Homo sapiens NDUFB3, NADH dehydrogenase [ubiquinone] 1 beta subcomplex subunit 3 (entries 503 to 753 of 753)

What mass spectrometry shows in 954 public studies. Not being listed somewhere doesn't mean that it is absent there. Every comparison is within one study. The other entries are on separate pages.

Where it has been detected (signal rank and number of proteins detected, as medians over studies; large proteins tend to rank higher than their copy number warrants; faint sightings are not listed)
* SNU-C5 cells (Homo sapiens with Escherichia coli) — no. 4400 of 9100 (1 study)
* SET-2 cells — no. 3600 of 5900 (1 study)
* pancreatic neuroendocrine neoplasm — no. 3900 of 7000 (1 study)
* iPSC-derived retinal pigment epithelium — no. 4100 of 7600 (1 study)
* SNU-C5 cells — no. 4200 of 8000 (1 study)
* ERα-CALUX cells — no. 3300 of 4700 (1 study)
* OECM-1 cells — no. 3900 of 6700 (1 study)
* osteoblasts — no. 4100 of 7100 (1 study)
* ML-2 cells — no. 3700 of 5800 (1 study)
* PL-21 cells — no. 3700 of 5700 (1 study)
* MDA-MB-468 cells — no. 4000 of 6700 (3 studies, 3600 to 5000)
* fibroblasts (Homo sapiens with human cytomegalovirus) — no. 4000 of 6600 (1 study)
* giant cell tumor of bone cells — no. 4100 of 7000 (1 study)
* RS4;11 cells — no. 3700 of 5800 (1 study)
* GP2d cells — no. 3900 of 6200 (1 study)
* OCI-Ly1 cells — no. 4400 of 7900 (1 study)
* QBI-293 cells — no. 4200 of 7000 (1 study)
* NCI-H1568 cells — no. 4200 of 7200 (1 study)
* fibroblasts (Homo sapiens with Murine respirovirus) — no. 4300 of 7300 (1 study)
* foreskin fibroblasts — no. 4300 of 7200 (1 study)
* ovarian clear cell carcinoma cells — no. 3900 of 6100 (1 study)
* Kasumi-1 cells — no. 3900 of 5900 (1 study)
* mesenchymal stem cells — no. 4000 of 6300 (3 studies, 830 to 5100)
* PLB-985 cells — no. 3900 of 5900 (1 study)
* OV81.2 cells — no. 4300 of 7200 (1 study)
* MRC-5 cells (Homo sapiens with Simian adenovirus Y25 with Severe acute respiratory syndrome coronavirus 2) — no. 3900 of 5900 (1 study)
* MM6 cells — no. 3900 of 5900 (1 study)
* hESC-derived organoids — no. 4300 of 7200 (1 study)
* KG-1a cells — no. 4000 of 6000 (1 study)
* lung — no. 4800 of 8800 (3 studies, 1400 to 5000)
* Mono-Mac-6 cells — no. 4000 of 6000 (1 study)
* HFFF2 cells (Homo sapiens with Human betaherpesvirus 5) — no. 4200 of 6800 (1 study)
* iPSC-derived midbrain progenitor cells — no. 4200 of 6700 (1 study)
* HFFF-TERT fibroblasts (Homo sapiens with human cytomegalovirus) — no. 3900 of 5800 (1 study)
* HFFF2 cells — no. 4200 of 6700 (1 study)
* retinal pigment epithelium — no. 4400 of 7100 (1 study)
* MEL202 R625G-DEG cells — no. 4600 of 7900 (1 study)
* osteosarcoma cells — no. 4400 of 7100 (1 study)
* tumor — no. 4200 of 6200 (1 study)
* cultured breast cell line — no. 4500 of 6900 (1 study)
* bone marrow mesenchymal stem cells — no. 4600 of 7100 (1 study)
* mammary xenograft tumor (Homo sapiens with Mus musculus) — no. 4900 of 8100 (1 study)
* lentoid bodies — no. 5100 of 8700 (1 study)
* articular chondrocytes — no. 4700 of 7200 (1 study)
* HFFF-TERT fibroblasts (Homo sapiens with Human betaherpesvirus 5) — no. 4700 of 7000 (2 studies, 4200 to 5100)
* hTERT RPE-1 cells — no. 5000 of 7800 (2 studies, 4800 to 5200)
* LM2 cells — no. 4900 of 7400 (1 study)
* kidney tubular epithelial cells — no. 5500 of 9200 (1 study)
* embryoid bodies — no. 4900 of 7200 (1 study)
* COR-L24 cells — no. 5400 of 8500 (1 study)
* NCI-H929 cells — no. 5800 of 8500 (1 study)
* D283 Med cells — no. 6600 of 9600 (1 study)

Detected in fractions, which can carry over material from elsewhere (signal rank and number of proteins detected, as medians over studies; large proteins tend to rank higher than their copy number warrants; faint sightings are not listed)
* substantia nigra, synaptosomes — no. 84 of 1100 (1 study)
* induced pluripotent stem cells, mitochondria-enriched membranes — no. 150 of 3300 (1 study)
* angular gyrus, sarkosyl-insoluble fraction — no. 240 of 7500 (1 study)
* P493-6 cells, membranes — no. 160 of 2700 (1 study)
* IMR-90 cells, insoluble fraction — no. 280 of 7300 (1 study)
* HAP1 cells, mitochondria — no. 250 of 2700 (1 study)
* K562 cells, SMA-resistant membranes — no. 130 of 710 (1 study)
* HEK293F cells, microsomes — no. 300 of 3500 (1 study)
* HEK293T cells, mitochondria — no. 270 of 2800 (3 studies, 240 to 500)
* brain white matter, myelin — no. 370 of 4600 (1 study)
* umbilical vein endothelial cells, mitochondria — no. 300 of 2900 (1 study)
* U2OS cells, mitochondrial membranes — no. 350 of 3600 (1 study)
* HEK293 cells, mitochondria — no. 520 of 6900 (3 studies, 140 to 990)
* retina, RIPA buffer extract — no. 430 of 4600 (1 study)
* SK-N-AS cells, plasma membrane — no. 440 of 4400 (1 study)
* U2OS cells, mitochondria-enriched membranes — no. 420 of 3900 (1 study)
* HCT116 cells, mitochondria — no. 360 of 2700 (1 study)
* skeletal muscle, mitochondria-enriched fraction — no. 260 of 1100 (1 study)
* lung, insoluble fraction — no. 300 of 1400 (1 study)
* Jurkat cells, SMA-resistant membranes — no. 310 of 1500 (1 study)
* dermal fibroblasts, extracellular matrix — no. 300 of 1400 (1 study)
* substantia nigra, neuromelanin granules — no. 350 of 1800 (1 study)
* fibroblasts, mitochondria-enriched membranes — no. 460 of 3100 (1 study)
* K562 cells, mitochondria insoluble fraction — no. 470 of 2700 (1 study)
* metastatic melanoma tissue, extracellular vesicles — no. 900 of 6000 (1 study)
* NCI-H358 tumoroids, extracellular matrix extract — no. 600 of 2500 (1 study)
* SH-SY5Y cells, cell surface — no. 590 of 2300 (1 study)
* SHEP21N cells, membranes — no. 700 of 3200 (1 study)
* MCF7 cells, membrane and organelle fraction — no. 520 of 1800 (1 study)
* skin, amyloid fibril extract — no. 540 of 1900 (1 study)
* glomerulus, cellular fraction — no. 600 of 2300 (1 study)
* SK-N-BE(2)-C cells, plasma membrane — no. 920 of 4900 (1 study)
* engineered vascular tissue, soluble extract — no. 1200 of 8100 (1 study)
* kidney tubulointerstitium, cellular fraction — no. 590 of 2000 (1 study)
* trophectoderm stem cells, nanovesicles — no. 610 of 2100 (1 study)
* neuroblastoma xenograft, plasma membrane — no. 910 of 4500 (1 study)
* Kelly cells, plasma membrane — no. 800 of 3400 (1 study)
* iPSC-derived cardiac fibroblast matrix, decellularized extracellular matrix — no. 1000 of 5700 (1 study)
* SH-SY5Y cells, plasma membrane — no. 980 of 4600 (1 study)
* KG-1a cells, SMA-resistant membranes — no. 750 of 2700 (1 study)
* BEAS-2B cells, cytoplasm — no. 910 of 3800 (1 study)
* IMR-90 cells, soluble fraction — no. 1200 of 7100 (1 study)
* BLaER1 cells, chromatin — no. 1000 of 4800 (1 study)
* AMO-1 cells, cell surface — no. 880 of 3400 (1 study)
* K562 cells, mitochondria — no. 860 of 3100 (1 study)
* NLF cells, plasma membrane — no. 1100 of 4300 (1 study)
* hippocampus, RIPA buffer extract — no. 1100 of 4200 (1 study)
* NCCIT cells, membranes — no. 990 of 3400 (1 study)
* cerebral cortex, microvessels — no. 1500 of 6100 (1 study)
* cerebral cortex, synaptoneurosomes — no. 1500 of 5400 (1 study)
* NB-EBC1 cells, plasma membrane — no. 1500 of 5000 (1 study)
* HEK293F cells, nucleus — no. 1500 of 5100 (1 study)

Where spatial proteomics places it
* mitochondrion — U2OS cells, NCI-H1568 cells, NCI-H1975 cells, NCI-H2009 cells, NCI-H727 cells, Flp-In 293 cells, MRC-5 cells, fibroblasts, HFFF2 cells, liver, HEK293 cells, SGBS adipocytes, THP-1 cells, iNeurons, iPSC-CMs, A549 cells

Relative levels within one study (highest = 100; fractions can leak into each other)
* SK-BR-3 cells 100, LCC2 cells 73, MCF7 cells 70, HCC1569 cells 61, down to HCC1937 cells 42
* BV-173 cells cell surface 100, SEM cells cell surface 32, TOM-1 cells cell surface 29, EBV B lymphoblastoid cells cell surface 23, down to BEL-1 cells cell surface 15
* HL-60 cells 100, SD-1 cells 85, EOL-1 cells 82, MV4-11 cells 68, down to U-937 cells 33
* TT cells 100, KYSE-270 cells 43, SU.86.86 cells 37, COR-L24 cells 18
* fractions of trophectoderm stem cells: nanovesicles 100, whole 28
* adipocytes 100, white adipose tissue 58, stromal vascular fraction 48
* HepG2 cells 100, SNU-387 cells 75, HuH-6 cells 49, PH5CH hepatocytes 49, down to HLF cells 32
* MCF7 cells 100, NCI-H2030 cells 95, SK-MEL-2 cells 87, BLM cells 79, down to Jurkat cells 42
* HPAC cells 100, MIA PaCa-2 cells 59, PANC-1 cells 38, Panc 10.05 cells 24, down to AsPC-1 cells 15
* HepG2 cells 100, SNU-387 cells 74, PH5CH-LTm cells 50, Huh-6 cells 49, down to HLF cells 32
* OVSAHO cells 100, JHOC-5 cells 89, A2780 cells 84, CaOV3 cells 77, down to KURAMOCHI cells 41
* MCF10A cells 100, BT-549 cells 35, MDA-MB-231 cells 13
* fractions of MDA-MB-231 cells: motile vesicles 100, blebbisomes 57, large extracellular vesicles 40, small extracellular vesicles 1

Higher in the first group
* PeS-9 (4 µM, 48 h) vs DMSO vehicle, in human 22Rv1 prostate cancer cells: quantified only in PeS-9 48 h (n=3)
* osteogenic induction for 14 days vs growth medium (day 0), control shRNA cells, in human ASC/TERT1 adipose-derived mesenchymal stem cells carrying a control shRNA vector: 1.6-fold (n=3)
* adipogenic differentiation (14 days) vs undifferentiated, in human bone marrow-derived mesenchymal stromal cells expanded in culture: 2.6-fold (n=5)
* cortical organoids (IDMA medium) vs undifferentiated iPSCs, in 10-week cortical organoids differentiated from human induced pluripotent stem cells vs human induced pluripotent stem cells (UCLiOO017-A-1 line): quantified only in IDMA organoid (n=3)
* cortical organoids (BrainPhys medium) vs undifferentiated iPSCs, in 10-week cortical organoids differentiated from human induced pluripotent stem cells vs human induced pluripotent stem cells (UCLiOO017-A-1 line): quantified only in BrainPhys organoid (n=3)
* conversion into adipocyte-like cells vs non-converted fibroblasts, in normal human dermal fibroblasts cultured in vitro: 2.3-fold (n=6)
* 60 days of differentiation vs undifferentiated stem cells, in human neocortex-derived neuroepithelial stem cell cultures: 1.7-fold (n=3)
* 90 days of differentiation vs undifferentiated stem cells, in human neocortex-derived neuroepithelial stem cell cultures: 1.7-fold (n=3)
* 120 days of differentiation vs undifferentiated stem cells, in human neocortex-derived neuroepithelial stem cell cultures: 1.7-fold (n=2)
* rosiglitazone vs solvent control, in adipocytes differentiated in culture from stromal vascular fraction cells of human subcutaneous adipose tissue: 2-fold (n=7)
* YRDC knockdown vs control knockdown, both in high threonine medium, in human GSC456 glioblastoma stem cells: 1.7-fold (n=4)
* AOX expression in COX6B1 knockout vs COX6B1 knockout, in human HEK293 cells: 1.6-fold (n=3)
* replicative senescent vs proliferative, in NP-40-insoluble fraction of human IMR90 lung fibroblasts: 1.6-fold (n=4)
* replicative senescent vs proliferative, both ATP-supplemented, in NP-40-insoluble fraction of human IMR90 lung fibroblasts: 1.9-fold (n=4)
* day 1 vs day 0 of neuronal differentiation, in H9 human embryonic stem cells differentiating into induced neurons by NGN2 induction: 1.4-fold (n=2)
* day 2 vs day 0 of neuronal differentiation, in H9 human embryonic stem cells differentiating into induced neurons by NGN2 induction: 1.5-fold (n=2)
* day 4 vs day 0 of neuronal differentiation, in H9 human embryonic stem cells differentiating into induced neurons by NGN2 induction: 1.9-fold (n=2)
* day 6 vs day 0 of neuronal differentiation, in H9 human embryonic stem cells differentiating into induced neurons by NGN2 induction: 2.4-fold (n=2); this study has 5 more such comparisons
* day 7 of neuronal induction vs undifferentiated iPSCs, in human iPSC-derived cells carrying doxycycline-inducible NGN2, cultured feeder-free: 1.8-fold (n=3)
* day 14 of neuronal induction vs undifferentiated iPSCs, in human iPSC-derived cells carrying doxycycline-inducible NGN2, cultured feeder-free: 2.1-fold (n=3)
* day 60 vs day 5 of maturation, wild type, in human iPSC-derived cardiomyocytes: 15-fold (n=3)
* day 5 vs day 0 of doxycycline-induced NGN3 differentiation, in human NGN3-inducible iPSC-derived neurons (NGN3m line) differentiated in culture: 1.8-fold (n=3)
* day 13 of differentiation vs day 0 iPSCs, in human Ff-I01 iPSCs differentiated into hepatocyte-like cells in 2D culture: 1.5-fold (n=3)
* day 17 of differentiation vs day 0 iPSCs, in human Ff-I01 iPSCs differentiated into hepatocyte-like cells in 2D culture: 2.3-fold (n=2)
* day 21 of differentiation vs day 0 iPSCs, in human Ff-I01 iPSCs differentiated into hepatocyte-like cells in 2D culture: 1.6-fold (n=3)
* basal-out suspension culture vs Matrigel culture, both in differentiation medium for 6 days, in human jejunal enteroids derived from adult stem cells: 1.5-fold (n=4)
* apical-out suspension culture vs Matrigel culture, both in differentiation medium for 6 days, in human jejunal enteroids derived from adult stem cells: 1.7-fold (n=4)
* PMA vs untreated, in SNORD98-inactivated cells, in human K562 cells with SNORD98 gene inactivated: 1.6-fold (n=4)
* PMA vs untreated, in SNORD91A-inactivated cells, in human K562 cells with SNORD91A gene inactivated: 1.6-fold (n=4)
* imatinib-resistant ImR vs parental K562, both drug-free, in human K562 chronic myeloid leukemia cells and their imatinib-resistant derivative ImR: 1.8-fold (n=4)
* differentiation day 2 (48 h) vs proliferating myoblasts (day -1), in immortalized human KM155C25 skeletal muscle satellite cells: 1.5-fold (n=3)
* differentiation day 3 (72 h) vs proliferating myoblasts (day -1), in immortalized human KM155C25 skeletal muscle satellite cells: 1.7-fold (n=3)
* differentiation day 4 (96 h) vs proliferating myoblasts (day -1), in immortalized human KM155C25 skeletal muscle satellite cells: 1.8-fold (n=3)
* palbociclib (7 days) vs DMSO, in serum-containing medium, in human MDA-MB-231 breast cancer cells: 1.5-fold (n=2)
* palbociclib (7 days) vs DMSO, serum-free medium for the last 24 h, in human MDA-MB-231 breast cancer cells: 1.7-fold (n=3)
* day 59 duct-like organoids vs day 13 pancreatic progenitors, in pancreatic cells differentiated in vitro from human embryonic stem cell line HUES8: 1.6-fold (n=3)
* long-term endurance training vs untrained, in women, in vastus lateralis skeletal muscle of adult women: 1.3-fold (n=8)
* day 60 vs day 40, in intact dorsal forebrain-enriched telencephalic organoids grown from human H9 embryonic stem cells: 1.4-fold (n=3)
* MVA infection (12 h) vs mock-infected (12 h), in PMA-differentiated human THP-1 macrophages: 1.5-fold (n=2)
* MVA infection with cytosine arabinoside (12 h) vs mock-infected (12 h), in PMA-differentiated human THP-1 macrophages: 1.5-fold (n=2)
* PMA-differentiated M0 macrophages vs undifferentiated THP-1 monocytes, in PMA-differentiated human THP-1 macrophages vs human THP-1 cells: 2.3-fold (n=3)
* TBXT-inhibiting DARPin D4 vs control DARPin E3_5, both with non-targeting sgRNA, in human UM-Chor1 chordoma cells expressing Cas9: 2.5-fold (n=3)

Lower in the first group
* TGS1 knockdown vs control shRNA, in human acute myeloid leukaemia cells: 1.6-fold (n=3)
* LPS (24 h) vs untreated, in differentiated polarized monolayers of human ARPE-19 cells: 1.3-fold (n=3)
* EBV infection (2 days) vs uninfected, in primary B cells isolated from human peripheral blood and cultured: 1.3-fold (n=3)
* EBV infection (4 days) vs uninfected, in primary B cells isolated from human peripheral blood and cultured: 1.4-fold (n=3)
* EBV infection (7 days) vs uninfected, in primary B cells isolated from human peripheral blood and cultured: 1.5-fold (n=3)
* EBV infection (14 days) vs uninfected, in primary B cells isolated from human peripheral blood and cultured: 1.4-fold (n=3)
* EBV infection (28 days) vs uninfected, in primary B cells isolated from human peripheral blood and cultured: 1.5-fold (n=3)
* BT-549 triple-negative breast cancer cells vs non-tumorigenic MCF-10A cells, in human BT-549 breast cancer cells vs human MCF-10A breast epithelial cells: 2.8-fold (n=9)
* SARS-CoV-2 infection (24 h) vs mock, in human Calu-3 cells: 1.4-fold (n=3)
* IMT1 (96 h) vs untreated, in cultured human cancer cells: 2.9-fold (n=5)
* hESC-macrophage engraftment vs no macrophages, day 3, in engineered cardiac microtissues from human embryonic stem cell-derived cardiomyocytes and fibroblasts: 1.6-fold (n=7)
* day 43 vs day 0 of differentiation, in human cerebral organoids derived from stem cells: 1.3-fold (n=4)
* day 70 vs day 0 of differentiation, in human cerebral organoids derived from stem cells: 1.3-fold (n=4)
* day 120 vs day 0 of differentiation, in human cerebral organoids derived from stem cells: 1.4-fold (n=4)
* primary colorectal cancer tumour vs normal colon tissue, in formalin-fixed paraffin-embedded tissue from colorectal cancer patients: 1.8-fold (n=16)
* colorectal cancer tumor vs adjacent normal tissue, in colon tissue from colorectal cancer patients: 1.9-fold (n=45)
* Melissa officinalis extract (375 µg/ml, 48 h) vs vehicle control, in human HCT116 colorectal carcinoma cells: 1.4-fold (n=3)
* Barth syndrome vs non-failing donors, in left ventricular heart tissue of humans: 3.9-fold (n=13)
* MRPS27 knockout vs wild type, in human HEK293 cells: quantified only in wild-type (n=4)
* ATP5MG-tFT expression vs no fusion protein, in human HEK293 Flp-In T-REx cells: 1.8-fold (n=4)
* GTPBP8 knockout vs wild type, in mitochondria isolated from human HEK293 cells: 2.3-fold (n=3)
* MFN2 knockout vs wild type, in human HEK293 cells: 1.8-fold (n=5)
* COX6B1 knockout vs wild type, in human HEK293 cells: 2.2-fold (n=3)
* ATP5F1B knockout vs wild type, in human HEK293 cells: 2.2-fold (n=3)
* SDHA knockout vs control, in human HEK293 cells: 2.2-fold (n=3)
* CRISTA (SMIM26) knockout vs scramble control, in mitochondria isolated from human HEK293T cells: 1.8-fold (n=4)
* DMAC1 knockout vs wild type, in human HEK293T cells: 3.7-fold (n=3)
* NDUFB3 knockout vs wild type, in human HEK293T cells: 4.4-fold (n=3)
* elesclomol with CuCl2 vs vehicle (DMSO), in human HT-1080 fibrosarcoma cells: 1.3-fold (n=3)
* 25 µM mitragynine (24 h) vs DMSO vehicle, in human HT-29 colorectal adenocarcinoma cells: 1.8-fold (n=5)
* 50 µM mitragynine (24 h) vs DMSO vehicle, in human HT-29 colorectal adenocarcinoma cells: 1.7-fold (n=5)
* pro-fibrotic conditions (no bFGF, higher seeding density) vs control (bFGF), in decellularized extracellular matrix deposited by iPSC-derived cardiac fibroblasts: 2.3-fold (n=3)
* MYLIP knockdown vs non-targeting control, in lysosomes isolated by Lyso-IP from human K562 CRISPRi cells (total lysosomal extract): 1.4-fold (n=3)
* chromophobe renal cell carcinoma tumour vs adjacent healthy kidney tissue, in adjacent non-tumour kidney tissue from patients with chromophobe renal cell carcinoma: 3.7-fold (n=10)
* day 34 vs day 22 of differentiation, in kidney organoids differentiated from human induced pluripotent stem cells: 1.6-fold (n=3)
* hepatocellular carcinoma tumor vs adjacent non-tumor tissue, in liver tissue from patients with hepatocellular carcinoma: 2.6-fold (n=124)
* lymphocyte-rich hepatocellular carcinoma vs adjacent normal tissue, in formalin-fixed paraffin-embedded liver tissue from patients with hepatocellular carcinoma: 1.8-fold (n=13)
* TR-57 (150 nM, 48 h) vs DMSO vehicle, in human MDA-MB-231 triple-negative breast cancer cells: 2.1-fold (n=11)
* MDA-MB-231 triple-negative breast cancer cells vs non-tumorigenic MCF-10A cells, in human MDA-MB-231 breast cancer cells vs human MCF-10A breast epithelial cells: 7.9-fold (n=9)
* E14 (1 µM, 18 h) vs DMSO, in human MM.1S multiple myeloma cells: 3.6-fold (n=4)
* day 120 vs day 40 in hSYN1::dTomato+ neurons, in hSYN1::dTomato-positive cells FACS-sorted from telencephalic organoids grown from human H9 dual reporter stem cells: 1.4-fold (n=3)
* acinar cell carcinoma vs normal, in formalin-fixed paraffin-embedded pancreas tissue from people: 1.9-fold (n=9)
* pancreatoblastoma vs normal, in formalin-fixed paraffin-embedded pancreas tissue from people: 1.7-fold (n=9)
* STAU1 knockdown vs control, in human RD embryonal rhabdomyosarcoma cells: 2.2-fold (n=3)
* doxycycline-induced EWSR1-FLI1 knockdown vs untreated, in human RD-ES Ewing sarcoma cells with doxycycline-inducible EWSR1-FLI1 shRNA: 2-fold (n=3)
* 48 h after enzymatic dissociation vs undissociated monolayer, in human induced pluripotent stem cell-derived retinal pigment epithelium monolayers: 1.4-fold (n=3)
* differentiation for 10 days vs undifferentiated, wild type, in human SH-SY5Y neuroblastoma cells: 1.9-fold (n=3)
* temozolomide for 21 days vs untreated, in human U251 glioblastoma cells under continuous temozolomide treatment: 1.7-fold (n=5)
* 32 °C vs 37 °C in non-silencing control cells, in human U-2 OS osteosarcoma cells: 1.5-fold (n=4)
* 32 °C vs 37 °C in CPSF6 knockdown cells, in human U-2 OS osteosarcoma cells: 1.7-fold (n=4)
* H2O2 (60 min) vs untreated, in chromatin fraction of human U2OS cells: 2.5-fold (n=4)
* etoposide-resistant WERI-ETOR vs parental WERI-RB1, in human WERI-RB1 retinoblastoma cells: 1.6-fold (n=5)

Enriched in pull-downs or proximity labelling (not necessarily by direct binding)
* NDUFA9 pull-down vs mitochondrial-targeted control, empty vector, DMSO, in streptavidin pull-downs of mitochondrial fractions from human cultured cells expressing TurboID (BF) fusions: 6.9-fold (n=3)
* ATP5A pull-down vs mitochondrial-targeted control, empty vector, DMSO, in streptavidin pull-downs of mitochondrial fractions from human cultured cells expressing TurboID (BF) fusions: 2.8-fold (n=3)
* COX4-FLAG pull-down vs untagged control, in anti-FLAG pull-downs from human HEK293 cells: 3.3-fold (n=3)
* anti-TOMM20 antibody vs control IgG, in antibody-guided proximity-labeling pull-downs from human HEK293T cells: 9.7-fold (n=3)
* AFG3L2-His pull-down vs cells without His-tagged bait, in anti-His pull-downs from human HEK293T Flp-In T-REx cells after DSP cross-linking and digitonin lysis: 4.9-fold (n=4)
* AFG3L2 E408Q-His pull-down vs cells without His-tagged bait, in anti-His pull-downs from human HEK293T Flp-In T-REx cells after DSP cross-linking and digitonin lysis: 5.7-fold (n=4)
* NDP52 IP vs control IP, both irradiated, in human Group 3 medulloblastoma cells: quantified only in NDP52 IP irradiated (n=3)
* probe 1 vs Navtemadlin alone without probe, in streptavidin-enriched proteins from human SJSA-1 cells photo-crosslinked with clickable probes: 2.9-fold (n=4)
* probe 2 vs Navtemadlin alone without probe, in streptavidin-enriched proteins from human SJSA-1 cells photo-crosslinked with clickable probes: 3.8-fold (n=4)
* OB-b3 probe (1 µM) vs null probe (20 µM), in biotin-azide Neutravidin pull-downs of photo-crosslinked probe-labelled proteins from human SJSA-1 cells: 2.4-fold (n=4)
* OP-1 probe (10 µM) vs null probe (20 µM), in biotin-azide Neutravidin pull-downs of photo-crosslinked probe-labelled proteins from human SJSA-1 cells: 7.4-fold (n=4)
* PP-2 probe (5 µM) vs null probe (20 µM), in biotin-azide Neutravidin pull-downs of photo-crosslinked probe-labelled proteins from human SJSA-1 cells: 7.3-fold (n=4)
* probe PP-2 vs parent compound without probe, in biotin-neutravidin enrichments of photo-crosslinked, clicked proteins from human SJSA-1 osteosarcoma cells: quantified only in probe (n=4)

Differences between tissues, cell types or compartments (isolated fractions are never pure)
* primary adipocytes vs stromal vascular fraction, in Homo sapiens: 2-fold higher (n=7)
* density fraction 4 (endo-lysosomal-enriched EVs) vs fraction 1 (plasma membrane-enriched EVs), in extracellular vesicles isolated by density gradient from postmortem brain tissue of individuals with Alzheimer's disease: 3.2-fold higher (n=8)
* density fraction 7 (mitochondria-enriched EVs) vs fraction 4 (endo-lysosomal-enriched EVs), in extracellular vesicles isolated by density gradient from postmortem brain tissue of individuals with Alzheimer's disease: 13-fold higher (n=8)
* density fraction 8 vs fraction 1, in extracellular vesicles isolated by density gradient from postmortem brain tissue of individuals with Alzheimer's disease: 80-fold higher (n=5)
* membrane/organelle fraction vs cytosol, resting cells, in Homo sapiens CD4+ T cells: 6.7-fold higher (n=3)
* foreskin fibroblasts vs H9 embryonic stem cells, in Homo sapiens: 1.4-fold higher (n=3)
* nuclear fraction vs cytoplasmic fraction, in Homo sapiens HEK293F cells: 5.9-fold higher (n=4)
* hepatic stellate cells vs hepatocytes, in Homo sapiens: 3.3-fold lower (n=3)
* HepG2 cells vs PH5CH hepatocytes, in Homo sapiens: 2-fold higher (n=3)
* HUVECs vs iPSCs, in Homo sapiens: 1.7-fold higher (n=3)
* hiPS cells vs HEK293 cells, both carrying inducible KRAB-dCas9, in Homo sapiens: 2.2-fold lower (n=3)
* neurites vs somata, wild-type ZNF804A, in Homo sapiens iPSC-derived cortical neurons: 2.8-fold lower (n=5)
* KURAMOCHI vs OVSAHO cells, in Homo sapiens: 2.4-fold lower (n=6)
* KURAMOCHI vs CAOV3 cells, in Homo sapiens: 1.8-fold lower (n=6)
* liver sinusoidal endothelial cells vs hepatocytes, in Homo sapiens: 3.5-fold lower (n=3)
* MoVes vs small EVs, in extracellular vesicles from human MDA-MB-231 breast cancer cells: 170-fold higher (n=3)
* hSYN1::dTomato+ neurons vs SOX2::EGFP+ progenitors at day 40, in Homo sapiens: 1.7-fold higher (n=3)
* hSYN1::dTomato+ neurons vs SOX2::EGFP+ progenitors at day 60, in Homo sapiens: 1.6-fold higher (n=3)
* hSYN1::dTomato+ neurons vs SOX2::EGFP+ progenitors at day 90, in Homo sapiens: 1.5-fold higher (n=3)
* PC3 vs 22RV1 cells, both vehicle controls in full medium, in Homo sapiens: 2.8-fold lower (n=2)
* type II vs type I fibers, before training, in Homo sapiens skeletal muscle: 1.6-fold lower (n=12)
* skull vs pelvis, in Homo sapiens: 1.7-fold higher (n=15)
* subacromial bursa vs supraspinatus tendon, in Homo sapiens: 1.6-fold higher (n=7)
* extruded nanovesicles vs whole cell lysate, in Homo sapiens trophectoderm stem cells: 2.9-fold higher (n=5)
* type 2 vs type 1 fibres, before training, in Homo sapiens: 1.6-fold lower (n=4)
* white matter vs cortex in control brain, in laser-microdissected formalin-fixed post-mortem human brain tissue: 2-fold lower (n=3)